Title: I79_017344 (Glyceraldehyde-3-phosphate dehydrogenase) in Cricetulus griseus [G3I1S5]

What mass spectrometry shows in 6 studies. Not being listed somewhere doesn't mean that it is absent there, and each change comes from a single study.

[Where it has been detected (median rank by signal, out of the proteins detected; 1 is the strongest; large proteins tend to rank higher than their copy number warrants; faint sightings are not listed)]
CHO-K1 cells	no. 63 of 3000 (3 studies, 20 to 590)
CHO-K1GS cells	no. 1300 of 4700 (1 study)

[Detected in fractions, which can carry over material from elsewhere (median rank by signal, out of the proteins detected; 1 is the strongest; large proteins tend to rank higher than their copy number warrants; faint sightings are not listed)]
CHO cells, subcellular fractions pooled	no. 50 of 4600 (1 study)
CHO cells, culture medium	no. 120 of 1400 (1 study)